TG O-18:1_18:1_22:6

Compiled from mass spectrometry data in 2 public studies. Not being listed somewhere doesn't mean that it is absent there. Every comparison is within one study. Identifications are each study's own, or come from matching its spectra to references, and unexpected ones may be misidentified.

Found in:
  liver (Mus musculus) [1 study]
  mPDAC1 cells (Mus musculus) [1 study]
  pancreatic cancer cells (Mus musculus) [1 study]

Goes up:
  arginine supplementation (1.149 mM) vs none, in TIFM with lipid-replete serum — KrasG12D; Trp53-null mouse pancreatic ductal adenocarcinoma cells (mPDAC1) cultured in TIFM supplemented with 1.149 mM arginine vs KrasG12D; Trp53-null mouse pancreatic ductal adenocarcinoma cells (mPDAC1) cultured in TIFM — 3.9-fold (n=3)

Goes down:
  lipid-depleted vs lipid-replete serum, in RPMI — KrasG12D; Trp53-null mouse pancreatic ductal adenocarcinoma cells (mPDAC1) cultured in RPMI-1640 — 4-fold (n=3)
  lipid-depleted vs lipid-replete serum, in TIFM — KrasG12D; Trp53-null mouse pancreatic ductal adenocarcinoma cells (mPDAC1) cultured in TIFM — 3.2-fold (n=3)
  lipid-depleted vs lipid-replete serum, in TIFM + arginine — KrasG12D; Trp53-null mouse pancreatic ductal adenocarcinoma cells (mPDAC1) cultured in TIFM supplemented with 1.149 mM arginine — 1.7-fold (n=3)